Title: IMP1B Mitochondrial ATP-independent inner membrane protease subunit 2, Arabidopsis thaliana [Q84VZ6]

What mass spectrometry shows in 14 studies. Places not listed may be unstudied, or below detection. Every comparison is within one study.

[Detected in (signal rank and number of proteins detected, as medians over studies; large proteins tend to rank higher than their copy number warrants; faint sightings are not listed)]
- shoot | no. 2600 of 6100 (2 studies, 1500 to 3600)
- root | no. 2500 of 5700 (4 studies, 1300 to 4500)
- leaf | no. 2200 of 4000 (2 studies, 2000 to 2400)
- whole plant | no. 3200 of 7700 (2 studies, 3100 to 3400)
- mature pollen | no. 2500 of 3700 (1 study)
- seed | no. 4900 of 7800 (1 study)

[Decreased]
- Cvi-0 vs Col-0, imbibed seeds, monosomal fraction — seeds of Arabidopsis thaliana accession Cvi-0 vs seeds of Arabidopsis thaliana accession Col-0 — 2.4x (n=3)
- carbon starvation vs control with carbon, in atg7 knockout — Arabidopsis thaliana plants — 2.4x (n=4)

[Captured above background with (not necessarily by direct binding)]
- IMTACT affinity-purified vs crude mitochondrial fraction, flower buds — mitochondria from flower buds of Arabidopsis thaliana expressing the IMTACT construct — 2.8x (n=4)
- CASP1-TurboID vs plasma membrane TurboID (SYP122) — streptavidin pull-downs from roots of Arabidopsis thaliana seedlings fed biotin — quantified only in CASP1-TurboID (n=3)